== Kelch repeat and BTB domain-containing protein 2 (KBTBD2) in Homo sapiens ==

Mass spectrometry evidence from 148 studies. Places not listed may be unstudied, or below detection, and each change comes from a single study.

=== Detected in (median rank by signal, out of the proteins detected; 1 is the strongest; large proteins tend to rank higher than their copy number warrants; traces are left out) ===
• granulosa cells | rank 1800 of 5700 (1 study)
• skeletal muscle fibers | rank 1400 of 3200 (1 study)
• cardiac organoids | rank 2000 of 6600 (1 study)
• iPSC-derived endothelial cells | rank 2300 of 6700 (1 study)
• cultured breast cell line | rank 2700 of 6900 (1 study)
• Calu-3 cells (Homo sapiens with Severe acute respiratory syndrome coronavirus 2) | rank 3000 of 7400 (3 studies, 1700 to 4800)
• low-grade serous ovarian cancer cells | rank 2000 of 3400 (1 study)
• melanoma cells | rank 3100 of 7400 (1 study)
• trophectoderm-like cells | rank 3500 of 8600 (1 study)
• Hs 578T cells | rank 2900 of 5500 (1 study)
• MEL202 R625G-DEG cells | rank 3700 of 7900 (1 study)
• DAOY cells | rank 3600 of 7000 (1 study)
• SK-N-BE(2) cells | rank 3800 of 7600 (1 study)
• glioma stem cells | rank 4000 of 8500 (2 studies, 3900 to 4200)
• SUM159PT cells | rank 3600 of 6400 (1 study)
• U2OS cells | rank 4000 of 7600 (5 studies, 3600 to 5400)
• induced neurons | rank 4100 of 7800 (2 studies, 3000 to 5200)
• HLE-B3 cells | rank 3200 of 4600 (1 study)
• THP-1 cells | rank 3800 of 6400 (1 study)
• germinal vesicle oocytes | rank 3700 of 6000 (1 study)
• iPSC-derived neurons | rank 4100 of 7500 (4 studies, 2200 to 5000)
• OCI-Ly1 cells | rank 4300 of 7900 (1 study)
• fibroblasts (Homo sapiens with human cytomegalovirus) | rank 3900 of 6600 (1 study)
• iPSC-derived dopaminergic neurons | rank 4500 of 8800 (1 study)
• HFFF-TERT fibroblasts (Homo sapiens with human cytomegalovirus) | rank 3700 of 5800 (1 study)
• SH-SY5Y cells | rank 4500 of 8400 (9 studies, middle half 4400 to 5000)
• SNU-C5 cells (Homo sapiens with Escherichia coli) | rank 4700 of 9100 (1 study)
• VCaP cells | rank 4200 of 7100 (1 study)
• substantia nigra | rank 3600 of 5200 (1 study)
• SNU-C5 cells | rank 4500 of 8000 (1 study)
• MelJuSo cells | rank 4100 of 6700 (1 study)
• HFFF-TERT fibroblasts (Homo sapiens with Human betaherpesvirus 5) | rank 4400 of 7800 (1 study)
• OVCAR-8 cells | rank 4100 of 6600 (1 study)
• dermal microvascular endothelial cells | rank 4200 of 6700 (2 studies, 4000 to 4400)
• fibroblasts (Homo sapiens with Human betaherpesvirus 5) | rank 4200 of 6900 (1 study)
• K562 cells | rank 4500 of 7600 (10 studies, middle half 3200 to 5100)
• fibroblasts | rank 4300 of 6800 (1 study)
• U1 cells (Homo sapiens with Human immunodeficiency virus 1) | rank 4200 of 6400 (1 study)
• SW480 cells | rank 4800 of 8200 (4 studies, 3900 to 5400)
• HAP1 cells | rank 4500 of 7200 (3 studies, 4300 to 4600)
• MDA-MB-468 cells | rank 5600 of 11000 (1 study)
• SK-MEL-2 cells | rank 4300 of 6600 (1 study)
• LPS141 cells | rank 4400 of 6600 (1 study)
• TT cells | rank 4900 of 8100 (1 study)
• Merkel cell carcinoma xenograft tumor (Homo sapiens with Mus musculus) | rank 5700 of 11000 (1 study)
• A-498 cells | rank 4700 of 7400 (1 study)
• Jurkat cells | rank 4800 of 7500 (1 study)
• NALM-6 cells | rank 5000 of 8100 (1 study)
• U937 cells | rank 4400 of 6400 (1 study)
• iPSC-derived neural cells | rank 5000 of 8300 (1 study)
• glioblastoma cells | rank 5200 of 8700 (2 studies, 4200 to 6100)
• LP-1 cells | rank 5000 of 8100 (1 study)
• T24 cells | rank 4900 of 7700 (2 studies, 3400 to 6400)
• cancer cell lines | rank 4500 of 6600 (1 study)
• SW1990 cells | rank 4700 of 7000 (1 study)
• MCF-7 cells | rank 4900 of 7600 (5 studies, 3000 to 5600)
• COR-L24 cells | rank 5200 of 8500 (1 study)
• placenta barrier model | rank 4700 of 7000 (1 study)
• HUVEC | rank 5200 of 8500 (3 studies, 2200 to 5600)
• lentoid bodies | rank 5300 of 8700 (1 study)
• Ewing sarcoma cells | rank 4800 of 7300 (1 study)
• HFFF2 cells (Homo sapiens with Human betaherpesvirus 5) | rank 4700 of 6800 (1 study)
• MIA PaCa-2 cells | rank 4700 of 6800 (3 studies, 4100 to 5500)
• medulloblastoma | rank 5200 of 8200 (1 study)
• SaOS-2 cells | rank 4800 of 7000 (1 study)
• medulloblastoma tumor | rank 5200 of 8300 (1 study)
• induced pluripotent stem cells | rank 5400 of 8700 (4 studies, 2900 to 5900)
• WM239A cells | rank 4900 of 7200 (1 study)
• A375 cells | rank 5200 of 8000 (4 studies, 2700 to 5500)
• embryoid bodies | rank 5700 of 9500 (1 study)
• MDA-MB-231 cells | rank 5200 of 8000 (6 studies, 3500 to 6700)
• iPSC-derived cardiomyocytes | rank 5500 of 8600 (2 studies, 3300 to 7600)
• RKO cells | rank 5000 of 7300 (1 study)
• PC-3 cells | rank 5600 of 9000 (1 study)
• BLM cells | rank 5200 of 7700 (1 study)
• A2780 cells | rank 5100 of 7300 (1 study)
• IMR-90 cells | rank 5200 of 7500 (1 study)
• aortic endothelial cells | rank 5600 of 8600 (1 study)
• HEK293T cells | rank 5900 of 9200 (2 studies, 4800 to 7000)
• A549 cells | rank 5900 of 9400 (2 studies, 5800 to 6100)
• PANC-1 cells | rank 5600 of 8200 (2 studies, 5200 to 5900)
• HCT116 cells | rank 6200 of 9900 (2 studies, 5400 to 6900)
• lymphoma cell lines | rank 5900 of 9100 (1 study)
• brain endothelial cells | rank 5700 of 8500 (1 study)
• prefrontal cortex | rank 5800 of 8500 (1 study)
• cardiac endothelial cells | rank 5800 of 8400 (1 study)
• LS180 cells | rank 6600 of 11000 (1 study)
• HT-29 cells | rank 6100 of 9400 (2 studies, 5800 to 6400)
• HEK293 cells | rank 6000 of 9000 (5 studies, 5200 to 7100)
• D283 Med cells | rank 6300 of 9600 (1 study)
• SK-MEL-28 cells | rank 6700 of 11000 (1 study)
• prostate cancer cells | rank 6300 of 9600 (1 study)
• head and neck squamous cell carcinoma tumor | rank 6200 of 9200 (1 study)
• foreskin fibroblasts | rank 6100 of 9000 (1 study)
• NCI-H660 cells | rank 6300 of 9500 (1 study)
• embryonic stem cells | rank 6200 of 9000 (3 studies, 4200 to 6200)
• kidney tubular epithelial cells | rank 6300 of 9200 (1 study)
• 1321N1 cells | rank 7000 of 11000 (1 study)
• Huh7 cells | rank 6900 of 10000 (2 studies, 6700 to 7200)

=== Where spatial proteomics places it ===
• cytosol | U2OS cells, NCI-H2009 cells, HEK293 cells
• cytosol, including cytoskeleton | HCC827 cells
• endoplasmic reticulum | iNeurons

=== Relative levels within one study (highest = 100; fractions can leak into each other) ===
• SK-MEL-3 cells 100, SH-4 cells 57, SK-MEL-1 cells 45, G-361 cells 37, down to A375 cells 30

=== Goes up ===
• SARS-CoV-2 infection (24 h) vs mock [human Calu-3 cells]: 1.6× (n=3)
• MFN2 knockout vs wild type [human HEK293 cells]: 1.7× (n=5)
• Ngn2-induced neurons (18 days) vs hiPSCs [human hiPSC-derived Ngn2-induced neurons vs human hiPSCs]: 2.4× (n=2)
• day 2 vs day 0 of neuronal differentiation [H9 human embryonic stem cells differentiating into induced neurons by NGN2 induction]: 1.5× (n=2)
• day 4 vs day 0 of neuronal differentiation [H9 human embryonic stem cells differentiating into induced neurons by NGN2 induction]: 1.7× (n=2)
• day 6 vs day 0 of neuronal differentiation [H9 human embryonic stem cells differentiating into induced neurons by NGN2 induction]: 1.9× (n=2)
• day 8 vs day 0 of neuronal differentiation [H9 human embryonic stem cells differentiating into induced neurons by NGN2 induction]: 2× (n=2); this study has 2 more such comparisons
• day 7 of neuronal induction vs undifferentiated iPSCs [human iPSC-derived cells carrying doxycycline-inducible NGN2, cultured feeder-free]: 2.1× (n=3)
• day 14 of neuronal induction vs undifferentiated iPSCs [human iPSC-derived cells carrying doxycycline-inducible NGN2, cultured feeder-free]: 2× (n=3)
• day 3 of neuronal differentiation vs undifferentiated iPSCs [human KOLF2.1J iPSCs differentiated into neurons in culture]: 1.7× (n=5)
• day 7 of neuronal differentiation vs undifferentiated iPSCs [human KOLF2.1J iPSCs differentiated into neurons in culture]: 1.8× (n=5)
• day 10 of neuronal differentiation vs undifferentiated iPSCs [human KOLF2.1J iPSCs differentiated into neurons in culture]: 1.9× (n=5)
• day 14 of neuronal differentiation vs undifferentiated iPSCs [human KOLF2.1J iPSCs differentiated into neurons in culture]: 2.2× (n=5); this study has 2 more such comparisons
• long-term estrogen-deprived (LTED) vs parental, both serum-starved and unstimulated [human MCF7 breast cancer cells]: 1.6× (n=3)
• long-term estrogen-deprived (LTED) cells in their own estrogen-free medium vs parental cells in normal medium [human MCF7 breast cancer cells]: 1.8× (n=3)
• long-term estrogen deprivation vs parental regular medium [human MCF7 breast cancer cells]: 2× (n=3)
• 10 µM TCBPA vs DMSO (8 days) [in vitro differentiated human SGBS adipocytes]: 1.5× (n=4)
• retinoic acid then retinoic acid plus TPA in 3% FBS for 6 days vs undifferentiated [human SH-SY5Y neuroblastoma cells]: 1.6× (n=3)
• day 60 vs day 40 [intact dorsal forebrain-enriched telencephalic organoids grown from human H9 embryonic stem cells]: 1.3× (n=3)
• prostratin vs untreated [human U1 promonocytic cells latently infected with HIV-1]: 1.3× (n=3)
• prostratin vs untreated [human U937 promonocytic cells]: 1.4× (n=3)

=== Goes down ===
• EBV infection (4 days) vs uninfected [primary B cells isolated from human peripheral blood and cultured]: 1.4× (n=3)
• EBV infection (7 days) vs uninfected [primary B cells isolated from human peripheral blood and cultured]: 1.6× (n=3)
• EBV infection (14 days) vs uninfected [primary B cells isolated from human peripheral blood and cultured]: 1.9× (n=3)
• luminespib vs DMSO [CT5-3hTERT cancer-associated fibroblast spheroids]: 2.2× (n=3)
• FBL knockdown vs scrambled control, 96 h [cultured human cells]: 1.4× (n=3)
• replicative senescent vs proliferative [NP-40-insoluble fraction of human IMR90 lung fibroblasts]: 1.5× (n=4)
• DMAG-17 (3 days) vs untreated [proliferative early-passage human IMR90 lung fibroblasts]: 2.4× (n=3)
• day 60 vs day 5 of maturation, wild type [human iPSC-derived cardiomyocytes]: quantified only in WT day 5 (n=3)
• day 17 of differentiation vs day 0 [human induced pluripotent stem cells differentiated into keratinocytes in culture]: 1.6× (n=5)
• day 7 of differentiation vs day 0 iPSCs [human Ff-I01 iPSCs differentiated into hepatocyte-like cells in 2D culture]: 1.7× (n=3)
• day 11 of differentiation vs day 0 iPSCs [human Ff-I01 iPSCs differentiated into hepatocyte-like cells in 2D culture]: 1.8× (n=3)
• day 13 of differentiation vs day 0 iPSCs [human Ff-I01 iPSCs differentiated into hepatocyte-like cells in 2D culture]: 2.4× (n=3)
• day 17 of differentiation vs day 0 iPSCs [human Ff-I01 iPSCs differentiated into hepatocyte-like cells in 2D culture]: 5.7× (n=2)
• day 21 of differentiation vs day 0 iPSCs [human Ff-I01 iPSCs differentiated into hepatocyte-like cells in 2D culture]: 4.4× (n=3)
• day 59 duct-like organoids vs day 13 pancreatic progenitors [pancreatic cells differentiated in vitro from human embryonic stem cell line HUES8]: 1.5× (n=3)
• day 3 vs day 0 of neuronal induction, 2D culture [human ReNcell neural stem cells differentiated into neurons]: 1.4× (n=2)
• day 8 vs day 0 of neuronal induction, 2D culture [human ReNcell neural stem cells differentiated into neurons]: 1.5× (n=2)
• differentiation for 10 days vs undifferentiated, wild type [human SH-SY5Y neuroblastoma cells]: 1.6× (n=3)
• SW620 vs SW480 cells [human SW620 colorectal adenocarcinoma cells vs human SW480 colorectal adenocarcinoma cells]: 1.3× (n=3)
• temozolomide for 6 days vs untreated [human U251 glioblastoma cells under continuous temozolomide treatment]: 2.1× (n=5)

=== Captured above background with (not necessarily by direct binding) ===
• APEX2-ULK1 wild type vs APEX2 alone, both tethered to mitochondria [APEX2 proximity-labelling streptavidin pull-downs from human U2OS Flp-In T-REx cells expressing mitochondria-anchored FRB-FIS1]: quantified only in ULK1 wild-type (n=3)

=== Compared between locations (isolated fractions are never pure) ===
• nucleus vs cytosol, resting cells [Homo sapiens CD4+ T cells]: 3.5× lower (n=3)
• membrane/organelle fraction vs cytosol, resting cells [Homo sapiens CD4+ T cells]: 2.3× lower (n=3)
• HepG2 cells vs PH5CH hepatocytes [Homo sapiens]: 3.4× lower (n=3)
• HLE cells vs PH5CH hepatocytes [Homo sapiens]: 1.8× lower (n=3)